## TG 22:6_32:0

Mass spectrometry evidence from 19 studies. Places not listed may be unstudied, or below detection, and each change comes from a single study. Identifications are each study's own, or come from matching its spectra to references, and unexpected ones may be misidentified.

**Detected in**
blood plasma (Homo sapiens)	4 studies
liver (Mus musculus)	2 studies
blood plasma (Mus musculus)	2 studies
blood serum (Homo sapiens)	1 study
adipose stem cells (Homo sapiens)	1 study
umbilical cord blood plasma (Homo sapiens)	1 study
MCF-7 cells (Homo sapiens)	1 study
T-47D cells (Homo sapiens)	1 study
feces (Homo sapiens)	1 study
A549 cells (Homo sapiens)	1 study
T3M4 cells (Homo sapiens)	1 study
bone marrow-derived macrophages (Mus musculus)	1 study
liver tumor (Mus musculus)	1 study
white adipose tissue (Myotis lucifugus)	1 study
liver (Rattus norvegicus)	1 study

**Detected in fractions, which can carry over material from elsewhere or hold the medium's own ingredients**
SH-SY5Y cells, endolysosomes (Homo sapiens)	1 study

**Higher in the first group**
plasma of mice bearing A375 human melanoma xenografts | long-chain triglyceride ketogenic diet vs control diet | 2.8x (n=11)
plasma of mice bearing A375 human melanoma xenografts | LCT-MCT ketogenic diet vs control diet | 3.1x (n=10)
plasma of mice bearing WM3000 human melanoma xenografts | long-chain triglyceride ketogenic diet vs control diet | 5.9x (n=12)
plasma of mice bearing WM3000 human melanoma xenografts | LCT-MCT ketogenic diet vs control diet | 7.1x (n=12); this study has 3 more such comparisons
blood plasma of adult male FVB/NJ mice | streptozotocin-induced diabetes (16 weeks) vs non-diabetic vehicle | 2.3x (n=6)
serum of adults from Mexico | NAFLD vs healthy control | 1.6x (n=99)
bone marrow-derived macrophages from male C57BL/6J mice | acetylated LDL preload vs untreated | 19x (n=4)
bone marrow-derived macrophages from male C57BL/6J mice | TLR3 ligand (48 h) vs untreated | 31x (n=4)
bone marrow-derived macrophages from male C57BL/6J mice | TLR4 ligand (48 h) vs untreated | 61x (n=4)
bone marrow-derived macrophages from male C57BL/6J mice | TLR3 ligand (48 h) vs no ligand, both preloaded with acetylated LDL | 4.3x (n=4); this study has 2 more such comparisons
bone marrow-derived macrophages differentiated in culture from C57BL/6J mice | TLR3 ligand (24 h) vs untreated | 5.3x (n=4)
bone marrow-derived macrophages differentiated in culture from C57BL/6J mice | TLR4 ligand (24 h) vs untreated | 4.2x (n=4)
bone marrow-derived macrophages differentiated in culture from C57BL/6J mice | TLR9 ligand (24 h) vs untreated | 1.5x (n=4)
bone marrow-derived macrophages differentiated in culture from C57BL/6J mice | TLR2 ligand (48 h) vs untreated | 1.6x (n=4); this study has 4 more such comparisons
bone marrow-derived macrophages from C57BL/6J mice | TLR2 ligand (48 h) vs untreated, TRIF knockout | 2x (n=4)
bone marrow-derived macrophages from C57BL/6J mice | TLR3 ligand (48 h) vs untreated, TRIF knockout | 2.2x (n=4)
bone marrow-derived macrophages from C57BL/6J mice | TLR4 ligand (48 h) vs untreated, TRIF knockout | 4.6x (n=3)
bone marrow-derived macrophages from C57BL/6J mice | TLR2 ligand (48 h) vs untreated | 2.3x (n=4)
bone marrow-derived macrophages from C57BL/6J mice | TLR3 ligand (48 h) vs untreated | 63x (n=4)
bone marrow-derived macrophages from C57BL/6J mice | TLR4 ligand (48 h) vs untreated | 34x (n=4)
bone marrow-derived macrophages from C57BL/6J mice | TLR7 ligand (48 h) vs untreated | 17x (n=4); this study has 2 more such comparisons
bone marrow-derived macrophages from C57BL/6J mice, wild-type | interferon-beta vs untreated | 2.6x (n=4)
bone marrow-derived macrophages from C57BL/6J mice, wild-type | interferon-gamma vs untreated | 2.4x (n=4)
bone marrow-derived macrophages from C57BL/6J mice, wild-type | TLR3 ligand vs untreated | 20x (n=4)
bone marrow-derived macrophages from C57BL/6J mice, wild-type | TLR4 ligand vs untreated | 12x (n=4); this study has 3 more such comparisons
liver of adult male C57BL/6N mice | high fat diet vs control diet, both PBS injected | 15x (n=4)
human MCF-7 breast cancer cells | giredestrant (7 days) vs DMSO | 2.3x (n=4)
human MCF-7 breast cancer cells | giredestrant (14 days) vs DMSO | 2.2x (n=4)
human MCF-7 breast cancer cells | giredestrant (1 nM, 7 days) vs DMSO | 2.7x (n=4)
human MCF-7 breast cancer cells | giredestrant plus palbociclib (7 days) vs DMSO | 4.3x (n=4)
human T-47D breast cancer cells | giredestrant (1 nM, 7 days) vs DMSO | 1.8x (n=4)
human T-47D breast cancer cells | giredestrant plus palbociclib (7 days) vs DMSO | 2.5x (n=4)